Schizosaccharomyces pombe ksp1 – Serine/threonine-protein kinase ksp1 [O14328]

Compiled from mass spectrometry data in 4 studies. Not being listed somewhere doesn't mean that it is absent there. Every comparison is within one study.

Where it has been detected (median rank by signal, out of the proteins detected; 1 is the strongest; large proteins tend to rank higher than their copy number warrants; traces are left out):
- cultured cells: #2200 of 3600 (1 study)

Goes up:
- fission yeast p41-nmt1:slp1 cells grown in EMM; thiamine (3 h, slp1 repression) vs no thiamine (3 h): 1.7× (n=4)
- fission yeast p41-nmt1:slp1 cells grown in EMM; thiamine (4 h, slp1 repression) vs 0 h: 2.4× (n=4)
- fission yeast p41-nmt1:slp1 cells grown in EMM; thiamine (5 h, slp1 repression) vs 0 h: 2.6× (n=4)
- fission yeast p41-nmt1:slp1 cells grown in EMM; thiamine (6 h, slp1 repression) vs 0 h: 2.5× (n=4)

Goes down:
- Schizosaccharomyces pombe whole-cell lysates; phosphate-free medium for 24 h vs before starvation: 1.4×
- culture medium of Schizosaccharomyces pombe cells grown in defined synthetic medium for 12 h; phosphate starvation for 12 h vs phosphate-replete medium: 2.5× (n=3)